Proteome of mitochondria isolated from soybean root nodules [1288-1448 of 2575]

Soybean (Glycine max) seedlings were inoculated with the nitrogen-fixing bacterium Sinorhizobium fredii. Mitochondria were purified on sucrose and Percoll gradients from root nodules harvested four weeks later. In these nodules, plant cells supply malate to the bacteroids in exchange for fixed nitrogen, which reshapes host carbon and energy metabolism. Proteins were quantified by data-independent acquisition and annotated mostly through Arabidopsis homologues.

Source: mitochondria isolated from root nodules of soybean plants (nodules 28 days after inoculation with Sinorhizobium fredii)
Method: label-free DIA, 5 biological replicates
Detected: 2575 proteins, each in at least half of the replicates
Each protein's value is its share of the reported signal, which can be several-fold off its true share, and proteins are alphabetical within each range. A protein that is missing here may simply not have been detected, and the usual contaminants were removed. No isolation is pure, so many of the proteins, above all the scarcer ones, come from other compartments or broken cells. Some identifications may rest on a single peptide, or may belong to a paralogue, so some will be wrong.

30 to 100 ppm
ABCA2 (ABC transporter A family member 2) from Arabidopsis thaliana [annotated in: membrane]
APF2 (Aspartyl protease family protein 2) from Arabidopsis thaliana
APS1 (ATP sulfurylase 1, chloroplastic) from Arabidopsis thaliana [annotated in: plastid and chloroplast]
ARC6 (Protein ACCUMULATION AND REPLICATION OF CHLOROPLASTS 6, chloroplastic) from Arabidopsis thaliana [annotated in: plastid and chloroplast]
At1g48650 (DExH-box ATP-dependent RNA helicase DExH3) from Arabidopsis thaliana
At5g14285 (TLC domain-containing protein At5g14285) from Arabidopsis thaliana [annotated in: membrane]
At5g47540 (Putative MO25-like protein At5g47540) from Arabidopsis thaliana
At5g53140 (Probable protein phosphatase 2C 76) from Arabidopsis thaliana
ATXR4 (Histone-lysine N-methyltransferase ATXR4) from Arabidopsis thaliana [annotated in: nucleus]
BP80 (Vacuolar-sorting receptor 1) from Pisum sativum [annotated in: membrane and Golgi]
CEQORH (Chloroplast envelope quinone oxidoreductase homolog) from Arabidopsis thaliana [annotated in: plastid and chloroplast]
CYPRO4 (Protein CYPRO4) from Cynara cardunculus
DRP2A (Dynamin-2A) from Arabidopsis thaliana [annotated in: cytoplasm and cytosol]
EBF1 (EIN3-binding F-box protein 1) from Arabidopsis thaliana [annotated in: nucleus]
FTSH (ATP-dependent zinc metalloprotease FTSH, chloroplastic) from Medicago sativa [annotated in: plastid and chloroplast]
GMN56 (Probable 2-isopropylmalate synthase) from Glycine max
LACS8 (Long chain acyl-CoA synthetase 8) from Arabidopsis thaliana
P80030 (Enoyl-[acyl-carrier-protein] reductase [NADH], chloroplastic) from Brassica napus [annotated in: plastid and chloroplast]
PAB8 (Polyadenylate-binding protein 8) from Arabidopsis thaliana [annotated in: cytoplasm and nucleus]
PAT22 (Probable protein S-acyltransferase 22) from Arabidopsis thaliana [annotated in: cell membrane and cytoplasmic vesicle membrane]
PHOS32 (Universal stress protein PHOS32) from Arabidopsis thaliana [annotated in: plastid and chloroplast]
PLSP1 (Chloroplast processing peptidase) from Arabidopsis thaliana [annotated in: plastid and chloroplast]
PMA1 (Plasma membrane ATPase 1) from Nicotiana plumbaginifolia [annotated in: cell membrane]
PPC4 (Phosphoenolpyruvate carboxylase 4) from Arabidopsis thaliana [annotated in: cytoplasm]
PR-1 (Pathogenesis-related protein PR-1) from Medicago truncatula
psaD (Photosystem I reaction center subunit II, chloroplastic) from Cucumis sativus [annotated in: plastid and chloroplast]
PXN (Peroxisomal nicotinamide adenine dinucleotide carrier) from Arabidopsis thaliana [annotated in: glyoxysome membrane]
PYRE-F (Uridine 5'-monophosphate synthase) from Arabidopsis thaliana
RBOHC (Respiratory burst oxidase homolog protein C) from Solanum tuberosum [annotated in: membrane]
RUS4 (Protein root UVB sensitive 4) from Arabidopsis thaliana [annotated in: membrane]
SYT1 (Synaptotagmin-1) from Arabidopsis thaliana [annotated in: cell membrane and endosome membrane]
TIC22 (Protein TIC 22, chloroplastic) from Pisum sativum [annotated in: plastid and chloroplast]
TTM3 (Triphosphate tunnel metalloenzyme 3) from Arabidopsis thaliana [annotated in: nucleus]
TUBA3 (Tubulin alpha-3 chain) from Hordeum vulgare [annotated in: cytoplasm and cytoskeleton]

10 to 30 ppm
21D7 (Probable 26S proteasome non-ATPase regulatory subunit 3) from Daucus carota [annotated in: nucleus]
5FCL (5-formyltetrahydrofolate cyclo-ligase, mitochondrial) from Arabidopsis thaliana [annotated in: mitochondrion]
ABCA7 (ABC transporter A family member 7) from Arabidopsis thaliana [annotated in: membrane]
ABCB20 (ABC transporter B family member 20) from Arabidopsis thaliana [annotated in: membrane]
ABCG8 (ABC transporter G family member 8) from Arabidopsis thaliana [annotated in: membrane]
ACLB-1 (ATP-citrate synthase beta chain protein 1) from Arabidopsis thaliana [annotated in: cytoplasm and cytosol]
ALDH22A1 (Aldehyde dehydrogenase 22A1) from Arabidopsis thaliana [annotated in: secreted]
APT1 (Adenine phosphoribosyltransferase 1, chloroplastic) from Arabidopsis thaliana [annotated in: plastid and chloroplast]
At1g02420 (Putative pentatricopeptide repeat-containing protein At1g02420) from Arabidopsis thaliana
At1g12700 (Putative pentatricopeptide repeat-containing protein At1g12700, mitochondrial) from Arabidopsis thaliana [annotated in: mitochondrion]
At1g26690 (Transmembrane emp24 domain-containing protein p24delta9) from Arabidopsis thaliana [annotated in: endoplasmic reticulum and Golgi]
At1g60070 (AP-1 complex subunit gamma-2) from Arabidopsis thaliana [annotated in: Golgi and cytoplasmic vesicle]
At1g74360 (Probable LRR receptor-like serine/threonine-protein kinase At1g74360) from Arabidopsis thaliana [annotated in: mitochondrion]
At2g15630 (Pentatricopeptide repeat-containing protein At2g15630, mitochondrial) from Arabidopsis thaliana [annotated in: mitochondrion]
At2g20760 (Clathrin light chain 1) from Arabidopsis thaliana [annotated in: cytoplasmic vesicle membrane and membrane]
At2g30780 (Pentatricopeptide repeat-containing protein At2g30780) from Arabidopsis thaliana
At2g40290 (Eukaryotic translation initiation factor 2 subunit alpha homolog) from Arabidopsis thaliana
At3g52640/At3g52650 (Nicastrin) from Arabidopsis thaliana [annotated in: membrane]
At4g12130 (Putative transferase At4g12130, mitochondrial) from Arabidopsis thaliana [annotated in: mitochondrion]
At4g20930 (Probable 3-hydroxyisobutyrate dehydrogenase, mitochondrial) from Arabidopsis thaliana [annotated in: mitochondrion]
At4g22670 (FAM10 family protein At4g22670) from Arabidopsis thaliana
At4g34480 (Glucan endo-1,3-beta-glucosidase 7) from Arabidopsis thaliana [annotated in: secreted and cell wall]
At5g05200 (Uncharacterized aarF domain-containing protein kinase At5g05200, chloroplastic) from Arabidopsis thaliana [annotated in: plastid and chloroplast]
At5g47840 (Adenylate kinase 2, chloroplastic) from Arabidopsis thaliana [annotated in: plastid and chloroplast]
At5g64500 (Probable sphingolipid transporter spinster homolog 2) from Arabidopsis thaliana [annotated in: late endosome membrane and lysosome]
At5g64970 (Probable mitochondrial adenine nucleotide transporter BTL3) from Arabidopsis thaliana [annotated in: mitochondrion]
BETAC-AD (Beta-adaptin-like protein C) from Arabidopsis thaliana [annotated in: Golgi and cytoplasmic vesicle]
CCMC (Putative cytochrome c biosynthesis ccmC-like mitochondrial protein) from Arabidopsis thaliana [annotated in: mitochondrion]
CCT8 (T-complex protein 1 subunit theta) from Arabidopsis thaliana [annotated in: cytoplasm]
COX17-1 (Cytochrome c oxidase copper chaperone 1) from Arabidopsis thaliana [annotated in: mitochondrion]
CPK19 (Calcium-dependent protein kinase 19) from Oryza sativa [annotated in: membrane]
CPR (NADPH--cytochrome P450 reductase) from Catharanthus roseus [annotated in: endoplasmic reticulum]
CRT3 (Calreticulin-3) from Arabidopsis thaliana [annotated in: endoplasmic reticulum]
D2HGDH (D-2-hydroxyglutarate dehydrogenase, mitochondrial) from Arabidopsis thaliana [annotated in: mitochondrion]
DHAR3 (Glutathione S-transferase DHAR3, chloroplastic) from Arabidopsis thaliana [annotated in: plastid and chloroplast]
DTX45 (Protein DETOXIFICATION 45, chloroplastic) from Arabidopsis thaliana [annotated in: plastid and chloroplast]
EDA2 (Probable serine protease EDA2) from Arabidopsis thaliana [annotated in: secreted]
EDD1 (Glycine--tRNA ligase, chloroplastic/mitochondrial 2) from Arabidopsis thaliana [annotated in: plastid and chloroplast]
EIF5 (Eukaryotic translation initiation factor 5) from Phaseolus vulgaris
EMB2261 (Pentatricopeptide repeat-containing protein At3g49170, chloroplastic) from Arabidopsis thaliana [annotated in: plastid and chloroplast]
EMB2752 (Uncharacterized protein At4g29660) from Arabidopsis thaliana [annotated in: membrane]
FACE1 (CAAX prenyl protease 1 homolog) from Arabidopsis thaliana [annotated in: endoplasmic reticulum]
FLA2 (Fasciclin-like arabinogalactan protein 2) from Arabidopsis thaliana [annotated in: cell membrane]
FRL4A (FRIGIDA-like protein 4a) from Arabidopsis thaliana
FTIP1 (FT-interacting protein 1) from Arabidopsis thaliana [annotated in: endoplasmic reticulum and cell junction]
FTSZ1 (Cell division protein FtsZ homolog 1, chloroplastic) from Arabidopsis thaliana [annotated in: plastid and chloroplast]
G6PD4 (Inactive glucose-6-phosphate 1-dehydrogenase 4, chloroplastic) from Arabidopsis thaliana [annotated in: plastid and chloroplast]
GLC1 (Glucan endo-1,3-beta-glucosidase) from Triticum aestivum
GME-1 (GDP-mannose 3,5-epimerase 1) from Oryza sativa
GSH2 (Glutathione synthetase, chloroplastic) from Brassica juncea [annotated in: plastid and chloroplast]
HD6 (Casein kinase II subunit alpha-2) from Oryza sativa [annotated in: cytoplasm]
HEN4 (KH domain-containing protein HEN4) from Arabidopsis thaliana [annotated in: nucleus]
HSP70-14 (Heat shock 70 kDa protein 14) from Arabidopsis thaliana [annotated in: cytoplasm and nucleus]
IRL5 (Plant intracellular Ras-group-related LRR protein 5) from Oryza sativa
KPHMT2 (3-methyl-2-oxobutanoate hydroxymethyltransferase 2, mitochondrial) from Arabidopsis thaliana [annotated in: mitochondrion]
LCKB2 (Sphingoid long-chain bases kinase 2, mitochondrial) from Arabidopsis thaliana [annotated in: mitochondrion]
LOX6 (Lipoxygenase 6, chloroplastic) from Arabidopsis thaliana [annotated in: plastid and chloroplast]
LRR-RLK (Probable leucine-rich repeat receptor-like serine/threonine-protein kinase At3g14840) from Arabidopsis thaliana [annotated in: cell membrane]
LRX3 (Leucine-rich repeat extensin-like protein 3) from Arabidopsis thaliana [annotated in: secreted and cell wall]
LRX4 (Leucine-rich repeat extensin-like protein 4) from Arabidopsis thaliana [annotated in: secreted and cell wall]
LSM3B (Sm-like protein LSM3B) from Arabidopsis thaliana [annotated in: cytoplasm and nucleus]
MAP1B (Methionine aminopeptidase 1B, chloroplastic) from Arabidopsis thaliana [annotated in: plastid and chloroplast]
METK1 (S-adenosylmethionine synthase 1) from Populus trichocarpa [annotated in: cytoplasm]
MSBP1 (Membrane steroid-binding protein 1) from Oryza sativa [annotated in: cell membrane]
MSSP2 (Monosaccharide-sensing protein 2) from Arabidopsis thaliana [annotated in: vacuole]
NAA15 (N-terminal acetyltransferase A complex auxiliary subunit NAA15) from Arabidopsis thaliana
NAP1;3 (Nucleosome assembly protein 1;3) from Nicotiana tabacum [annotated in: nucleus and cytoplasm]
NHL13 (NDR1/HIN1-like protein 13) from Arabidopsis thaliana [annotated in: cell membrane]
NPF5.7 (Protein NRT1/ PTR FAMILY 5.7) from Arabidopsis thaliana [annotated in: membrane]
NSF (Vesicle-fusing ATPase) from Arabidopsis thaliana [annotated in: cytoplasm]
NUA (Nuclear-pore anchor) from Arabidopsis thaliana [annotated in: nucleus and nuclear pore complex]
NUDT14 (Nudix hydrolase 14, chloroplastic) from Arabidopsis thaliana [annotated in: plastid and chloroplast]
NUDT20 (Nudix hydrolase 20, chloroplastic) from Arabidopsis thaliana [annotated in: plastid and chloroplast]
O04893 (Alpha-glucosidase) from Spinacia oleracea
O24296 (Phospholipid hydroperoxide glutathione peroxidase, chloroplastic) from Pisum sativum [annotated in: plastid and chloroplast]
Os01g0184500 (DEAD-box ATP-dependent RNA helicase 39) from Oryza sativa
Os12g0623900 (5-methyltetrahydropteroyltriglutamate--homocysteine methyltransferase 1) from Oryza sativa [annotated in: cytoplasm and cytosol]
OSCA3.1 (Hyperosmolality-gated Ca2+ permeable channel 3.1) from Arabidopsis thaliana [annotated in: membrane]
P22988 (L-lactate dehydrogenase A) from Hordeum vulgare
P39657 (RuBisCO-associated protein) from Glycine max
P41382 (Eukaryotic initiation factor 4A-10) from Nicotiana tabacum
P55844 (Large ribosomal subunit protein eL14) from Pisum sativum
PAB1 (Proteasome subunit alpha type-2-A) from Arabidopsis thaliana [annotated in: cytoplasm and nucleus]
PBS1 (Serine/threonine-protein kinase PBS1) from Arabidopsis thaliana [annotated in: cell membrane]
PDH-E1 ALPHA (Pyruvate dehydrogenase E1 component subunit alpha-3, chloroplastic) from Arabidopsis thaliana [annotated in: plastid and chloroplast]
PER16 (Peroxidase 16) from Arabidopsis thaliana [annotated in: secreted]
PER42 (Peroxidase 42) from Arabidopsis thaliana [annotated in: secreted]
PEX1 (Peroxisomal ATPase PEX1) from Arabidopsis thaliana [annotated in: cytoplasm and cytosol]
PFP-ALPHA (Pyrophosphate--fructose 6-phosphate 1-phosphotransferase subunit alpha) from Ricinus communis [annotated in: cytoplasm]
PLT3 (Probable polyol transporter 3) from Arabidopsis thaliana [annotated in: membrane]
PMDH2 (Malate dehydrogenase 2, peroxisomal) from Arabidopsis thaliana [annotated in: peroxisome]
PRFB2 (Peptide chain release factor PrfB2, chloroplastic) from Arabidopsis thaliana [annotated in: plastid and chloroplast]
PUB44 (U-box domain-containing protein 44) from Arabidopsis thaliana
Q40977 (Monodehydroascorbate reductase) from Pisum sativum [annotated in: cytoplasm]
RABA5B (Ras-related protein RABA5b) from Arabidopsis thaliana [annotated in: cell membrane]
RECA (DNA repair protein recA homolog 1, chloroplastic) from Arabidopsis thaliana [annotated in: plastid and chloroplast]
RH20 (DEAD-box ATP-dependent RNA helicase 20) from Arabidopsis thaliana [annotated in: nucleus]
RPD1 (Protein ROOT PRIMORDIUM DEFECTIVE 1) from Arabidopsis thaliana
rpl22 (Large ribosomal subunit protein uL22c) from Trieres chinensis [annotated in: plastid and chloroplast]
RPL23A (Large ribosomal subunit protein uL14x/uL14z/uL14y) from Arabidopsis thaliana
rpl4 (Large ribosomal subunit protein uL4c) from Pyropia yezoensis [annotated in: plastid and chloroplast]
RPN9A (26S proteasome non-ATPase regulatory subunit 13 homolog A) from Arabidopsis thaliana
RPS20A (Small ribosomal subunit protein uS10z/uS10x) from Arabidopsis thaliana
RPS23 (Small ribosomal subunit protein uS12) from Euphorbia esula
SDF2 (Stromal cell-derived factor 2-like protein) from Arabidopsis thaliana [annotated in: endoplasmic reticulum]
SEC3A (Exocyst complex component SEC3A) from Arabidopsis thaliana [annotated in: cytoplasm and cytosol]
SMO2-2 (Methylsterol monooxygenase 2-2) from Arabidopsis thaliana [annotated in: endoplasmic reticulum]
SQE1 (Squalene monooxygenase SE1) from Panax ginseng [annotated in: microsome membrane and endoplasmic reticulum]
SR45 (Serine/arginine-rich splicing factor SR45) from Arabidopsis thaliana [annotated in: nucleus and nucleoplasm]
STR11 (Rhodanese-like domain-containing protein 11, chloroplastic) from Arabidopsis thaliana [annotated in: plastid and chloroplast]
SYP22 (Syntaxin-22) from Arabidopsis thaliana [annotated in: prevacuolar compartment membrane and vacuole]
SYP51 (Syntaxin-51) from Arabidopsis thaliana [annotated in: Golgi and prevacuolar compartment membrane]
TGD4 (Protein TRIGALACTOSYLDIACYLGLYCEROL 4, chloroplastic) from Arabidopsis thaliana [annotated in: plastid and chloroplast]
TGD5 (Protein TRIGALACTOSYLDIACYLGLYCEROL 5, chloroplastic) from Arabidopsis thaliana [annotated in: plastid and chloroplast]
TIF3F1 (Eukaryotic translation initiation factor 3 subunit F) from Arabidopsis thaliana [annotated in: cytoplasm]
TIF3K1 (Eukaryotic translation initiation factor 3 subunit K) from Oryza sativa [annotated in: cytoplasm]
TIM22-1 (Mitochondrial import inner membrane translocase subunit TIM22-1) from Arabidopsis thaliana [annotated in: mitochondrion]
TOM6 (Mitochondrial import receptor subunit TOM6 homolog) from Arabidopsis thaliana [annotated in: mitochondrion]
TSJT1 (Stem-specific protein TSJT1) from Nicotiana tabacum
UBP1A (Oligouridylate-binding protein 1A) from Arabidopsis thaliana [annotated in: nucleus]
VHA-H (V-type proton ATPase subunit H) from Arabidopsis thaliana [annotated in: vacuole]
VIPP1 (Membrane-associated protein VIPP1, chloroplastic) from Pisum sativum [annotated in: plastid and chloroplast]
VPS2.1 (Vacuolar protein sorting-associated protein 2 homolog 1) from Arabidopsis thaliana [annotated in: endosome]
VPS60-2 (Vacuolar protein sorting-associated protein 60.2) from Arabidopsis thaliana [annotated in: endosome and multivesicular body membrane]
VSR1 (Vacuolar-sorting receptor 1) from Arabidopsis thaliana [annotated in: membrane and Golgi]
XYLA (Xylose isomerase) from Arabidopsis thaliana
YUC10 (Probable indole-3-pyruvate monooxygenase YUCCA10) from Arabidopsis thaliana